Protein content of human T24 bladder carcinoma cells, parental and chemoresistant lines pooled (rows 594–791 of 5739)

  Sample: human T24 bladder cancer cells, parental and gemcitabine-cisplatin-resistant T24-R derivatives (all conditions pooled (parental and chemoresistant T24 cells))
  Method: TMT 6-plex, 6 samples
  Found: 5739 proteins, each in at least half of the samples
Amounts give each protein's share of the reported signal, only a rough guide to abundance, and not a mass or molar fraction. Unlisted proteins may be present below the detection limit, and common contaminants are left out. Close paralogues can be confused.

Rank	Gene	Name	Amount (%)
594	TBCD	Tubulin-specific chaperone D	0.039
595	HMGB1	High mobility group protein B1	0.039
596	A8K329	cDNA FLJ76656, highly similar to Homo sapiens scaffold attachment factor B (SAFB), mRNA	0.039
597	IQGAP3	IQ motif containing GTPase activating protein 3	0.039
598	TBC1D2	TBC1 domain family member 2A	0.039
599	ABCF1	ABC50 protein	0.039
600	B4DM74	60S ribosomal protein L18a	0.039
601	Q53HT6	B-cell receptor-associated protein	0.039
602	AK2	Adenylate kinase 2, mitochondrial	0.039
603	SUPT6H	Transcription elongation factor SPT6	0.039
604	ARPC1B	Actin-related protein 2/3 complex subunit	0.039
605	POLR1A	DNA-directed RNA polymerase I subunit RPA1	0.039
606	HNRNPC	Heterogeneous nuclear ribonucleoproteins C1/C2	0.039
607	RPL34	Large ribosomal subunit protein eL34	0.039
608	KNTC1	Kinetochore-associated protein 1	0.039
609	MME	Neprilysin	0.039
610	EMC1	ER membrane protein complex subunit 1	0.038
611	PRPF40A	Pre-mRNA-processing factor 40 homolog A	0.038
612	PSME3	Proteasome (Prosome, macropain) activator subunit 3 (PA28 gamma Ki), isoform CRA_a	0.038
613	USO1	General vesicular transport factor p115	0.038
614	EIF3M	Eukaryotic translation initiation factor 3 subunit M	0.038
615	NOC3L	Nucleolar complex protein 3 homolog	0.038
616	A8KA83	Epididymis secretory sperm binding protein	0.038
617	MRE11	Double-strand break repair protein MRE11	0.038
618	HNRNPAB	Heterogeneous nuclear ribonucleoprotein A/B	0.038
619	SH3PXD2B	SH3 and PX domain-containing protein 2B	0.038
620	EDC4	Enhancer of mRNA-decapping protein 4	0.038
621	RPL8	Large ribosomal subunit protein uL2	0.038
622	PAFAH1B1	Platelet-activating factor acetylhydrolase IB subunit beta	0.038
623	HARS1	Histidine--tRNA ligase, cytoplasmic	0.038
624	CIP2A	Protein CIP2A	0.038
625	PES1	Pescadillo homolog	0.038
626	ECHS1	Enoyl Coenzyme A hydratase, short chain, 1, mitochondrial	0.038
627	ATP5PD	ATP synthase peripheral stalk subunit d, mitochondrial	0.038
628	HEL-S-64p	Glutathione synthetase	0.038
629	TCEA1	Transcription elongation factor	0.038
630	FARSB	Phenylalanine--tRNA ligase beta subunit	0.038
631	CDV3	Protein CDV3 homolog	0.038
632	HEL103	Signal recognition particle subunit SRP72	0.038
633	THOP1	Thimet oligopeptidase 1	0.037
634	SMARCA5	SWI/SNF-related matrix-associated actin-dependent regulator of chromatin subfamily A member 5	0.037
635	LIMA1	LIM domain and actin-binding protein 1	0.037
636	RPL28	60S ribosomal protein L28	0.037
637	AP3D1	AP-3 complex subunit delta-1	0.037
638	RPS5	40S ribosomal protein S5	0.037
639	RPS19	Small ribosomal subunit protein eS19	0.037
640	ARFGEF1	ADP-ribosylation factor guanine nucleotide-exchange factor 1(Brefeldin A-inhibited), isoform CRA_a	0.037
641	GLO1	Lactoylglutathione lyase	0.037
642	RBM14	RNA binding motif protein 14 isoform 1	0.037
643	NUP153	Nucleoporin 153kDa, isoform CRA_a	0.037
644	A0A140VK39	Protein phosphatase methylesterase 1	0.037
645	MRTO4	mRNA turnover protein 4 homolog	0.037
646	NRDC	Nardilysin	0.037
647	SEC16A	Protein transport protein Sec16A	0.037
648	B4DPZ5	cDNA FLJ53495, highly similar to Polymerase I and transcript release factor	0.037
649	MTOR	Serine/threonine-protein kinase mTOR	0.037
650	GRSF1	G-rich sequence factor 1	0.037
651	IGF2BP1	Insulin-like growth factor 2 mRNA-binding protein 1	0.037
652	CLINT1	Clathrin interactor 1 isoform 2	0.037
653	SNRPD2	Small nuclear ribonucleoprotein Sm D2	0.037
654	TRIP12	E3 ubiquitin-protein ligase	0.037
655	PTK2	Focal adhesion kinase 1	0.037
656	BICD2	Protein bicaudal D homolog 2	0.037
657	OAT	Ornithine aminotransferase, mitochondrial	0.037
658	SART3	Spliceosome associated factor 3, U4/U6 recycling protein	0.036
659	DECR1	2,4-dienoyl CoA reductase 1, mitochondrial, isoform CRA_b	0.036
660	IPO4	Importin-4	0.036
661	OXSR1	Serine/threonine-protein kinase OSR1	0.036
662	TXLNA	Alpha-taxilin	0.036
663	SKP1	S-phase kinase-associated protein 1	0.036
664	MTA2	Metastasis associated 1 family, member 2, isoform CRA_a	0.036
665	ADSS	Adenylosuccinate synthetase isozyme 2	0.036
666	CUL2	Cullin-2	0.036
667	TOP2B	DNA topoisomerase 2-beta	0.036
668	DYNC1LI1	Cytoplasmic dynein 1 light intermediate chain 1	0.036
669	LRBA	Lipopolysaccharide-responsive and beige-like anchor protein	0.036
670	PPP4R1	Serine/threonine-protein phosphatase 4 regulatory subunit 1	0.036
671	STOML2	Stomatin-like protein 2, mitochondrial	0.036
672	MDN1	Midasin	0.036
673	POLD1	DNA polymerase	0.036
674	NRF	NF-kappaB repressing factor	0.036
675	SEC22B	Vesicle-trafficking protein SEC22b	0.036
676	OGA	Protein O-GlcNAcase	0.036
677	APEX1	DNA-(apurinic or apyrimidinic site) endonuclease	0.036
678	B3KY12	cDNA FLJ46581 fis, clone THYMU3043200, highly similar to Splicing factor 3A subunit 3	0.036
679	DNMBP	Dynamin-binding protein	0.036
680	GRPEL1	GrpE protein homolog 1, mitochondrial	0.036
681	NPC1	Niemann-Pick C1 protein	0.036
682	U2AF2	Splicing factor U2AF subunit	0.036
683	DNAJA1	DnaJ homolog subfamily A member 1	0.036
684	WARS	Tryptophan--tRNA ligase, cytoplasmic	0.036
685	SLC25A5	ADP/ATP translocase 2	0.036
686	TXNDC5	Protein disulfide-isomerase	0.036
687	PDS5B	Sister chromatid cohesion protein PDS5 homolog B	0.036
688	B3KXW5	AP-1 complex subunit gamma	0.036
689	GDI1	Rab GDP dissociation inhibitor	0.036
690	SKIC3	Superkiller complex protein 3	0.035
691	NOP58	Nucleolar protein 58	0.035
692	CCAR1	Cell division cycle and apoptosis regulator protein 1	0.035
693	IKBKAP	Elongator complex protein 1	0.035
694	Myo6-008	Unconventional myosin-VI	0.035
695	MAT2A	S-adenosylmethionine synthase isoform type-2	0.035
696	G3BP2	Ras-GTPase activating protein SH3 domain-binding protein 2, isoform CRA_b	0.035
697	NDUFS1	NADH-ubiquinone oxidoreductase 75 kDa subunit, mitochondrial	0.035
698	FEN1	Flap endonuclease 1	0.035
699	HTT	Huntingtin	0.035
700	RPS24	40S ribosomal protein S24	0.035
701	STMN1	Stathmin	0.035
702	NANS	N-acetylneuraminate-9-phosphate synthase	0.035
703	APEH	Acylamino-acid-releasing enzyme	0.035
704	DDOST	Dolichyl-diphosphooligosaccharide--protein glycosyltransferase 48 kDa subunit	0.035
705	A8K9T3	Long-chain-fatty-acid--CoA ligase	0.035
706	RDX	Radixin	0.034
707	CD63	Tetraspanin	0.034
708	CACYBP	Calcyclin-binding protein	0.034
709	TDP43	TAR DNA-binding protein 43	0.034
710	C14orf166	RNA transcription, translation and transport factor protein	0.034
711	A0A384MTY2	Epididymis secretory sperm binding protein	0.034
712	VBP1	Prefoldin subunit 3	0.034
713	DKFZp781C0423	RNA-binding protein 39	0.034
714	SOD2	Superoxide dismutase	0.034
715	CNP	2',3'-cyclic-nucleotide 3'-phosphodiesterase	0.034
716	LRRFIP1	Leucine-rich repeat flightless-interacting protein 1	0.034
717	ARHGEF1	Rho guanine nucleotide exchange factor (GEF) 1, isoform CRA_e	0.034
718	XPO7	Exportin-7	0.034
719	BASP1	Brain acid soluble protein 1	0.034
720	DDX42	ATP-dependent RNA helicase DDX42	0.034
721	EIF3S1	Eukaryotic translation initiation factor 3 subunit J	0.034
722	NUP188	Nucleoporin NUP188	0.034
723	NAPA	Alpha-soluble NSF attachment protein	0.034
724	FANCI	Fanconi anemia group I protein	0.034
725	APMAP	Adipocyte plasma membrane-associated protein	0.034
726	TJP1	Tight junction protein ZO-1	0.034
727	PTPN12	Tyrosine-protein phosphatase non-receptor type 12	0.034
728	RNPEP	Aminopeptidase B	0.034
729	IGF2BP2	Insulin-like growth factor 2 mRNA-binding protein 2	0.034
730	BTF3	Transcription factor BTF3	0.034
731	EHD4	EH-domain containing 4, isoform CRA_a	0.033
732	CUL4A	Cullin-4A	0.033
733	KIAA1033	KIAA1033 protein	0.033
734	VPS26A	Vacuolar protein sorting-associated protein 26A	0.033
735	ANLN	Anillin, actin binding protein (Scraps homolog, Drosophila), isoform CRA_e	0.033
736	DLAT	Acetyltransferase component of pyruvate dehydrogenase complex	0.033
737	A0A140VK07	Testicular secretory protein Li 7	0.033
738	STAT3	Signal transducer and activator of transcription 3	0.033
739	DNAJC8	DnaJ homolog subfamily C member 8	0.033
740	C1QBP	Complement component 1 Q subcomponent-binding protein, mitochondrial	0.033
741	RPS18	Small ribosomal subunit protein uS13	0.033
742	ANXA4	Annexin A4	0.033
743	ALDH9A1	4-trimethylaminobutyraldehyde dehydrogenase	0.033
744	TOMM34	Mitochondrial import receptor subunit TOM34	0.033
745	RPL32	60S ribosomal protein L32	0.033
746	STAU1	Double-stranded RNA-binding protein Staufen homolog 1	0.033
747	SYNE2	Nesprin-2	0.033
748	SNX2	Sorting nexin-2	0.033
749	Q53FV3	COP9 signalosome complex subunit 4	0.033
750	ADSL	Adenylosuccinate lyase	0.033
751	WNK1	Non-specific serine/threonine protein kinase	0.033
752	Q59ED7	NADPH--hemoprotein reductase	0.033
753	LRRC47	Leucine-rich repeat-containing protein 47	0.032
754	CYFIP1	Cytoplasmic FMR1 interacting protein 1 isoform A	0.032
755	PSMB5	Proteasome subunit beta type-5	0.032
756	DYNC1LI2	Dynein light intermediate chain	0.032
757	ROCK2	Rho-associated protein kinase	0.032
758	RRP1B	Ribosomal RNA processing protein 1 homolog B	0.032
759	EIF2AK2	eIF2AK2 protein	0.032
760	LMO7	LIM domain only protein 7	0.032
761	TUBA4A	Tubulin alpha-4A chain	0.032
762	BMS1	Ribosome biogenesis protein BMS1 homolog	0.032
763	CTNND1	Catenin delta-1	0.032
764	UQCRC1	Cytochrome b-c1 complex subunit 1, mitochondrial	0.032
765	PSMB2	Proteasome subunit beta type-2	0.032
766	GSN	Gelsolin	0.032
767	HEXB	Beta-hexosaminidase subunit beta	0.032
768	GFM1	Elongation factor G, mitochondrial	0.032
769	ASCC3	Activating signal cointegrator 1 complex subunit 3	0.032
770	NPLOC4	Nuclear protein localization protein 4 homolog	0.032
771	ASPH	Aspartyl/asparaginyl beta-hydroxylase	0.032
772	EPHA2	Ephrin type-A receptor 2	0.032
773	CORO7-PAM16	Coronin	0.032
774	HM13	Signal peptide peptidase	0.032
775	TROVE2	TROVE domain family, member 2, isoform CRA_b	0.032
776	A0A384MTQ5	Terpene cyclase/mutase family member	0.032
777	SUCLA2	Succinate--CoA ligase	0.032
778	EIF3F	Eukaryotic translation initiation factor 3 subunit F	0.032
779	hCG_23833	HCG23833, isoform CRA_b	0.031
780	Q59E85	Caveolin	0.031
781	CSTF3	Cleavage stimulation factor subunit 3	0.031
782	UFL1	E3 UFM1-protein ligase 1	0.031
783	PAPSS1	Bifunctional 3'-phosphoadenosine 5'-phosphosulfate synthase 1	0.031
784	DRG1	Developmentally-regulated GTP-binding protein 1	0.031
785	RPL31	Large ribosomal subunit protein eL31	0.031
786	KNTC2	Kinetochore protein NDC80	0.031
787	A0A384NL53	Carbonyl reductase (NADPH)	0.031
788	HSDL2	Hydroxysteroid dehydrogenase-like protein 2	0.031
789	SUPT5H	Transcription elongation factor SPT5	0.031
790	HP1BP3	Heterochromatin protein 1-binding protein 3	0.031
791	AKR1A1	Aldo-keto reductase family 1 member A1	0.031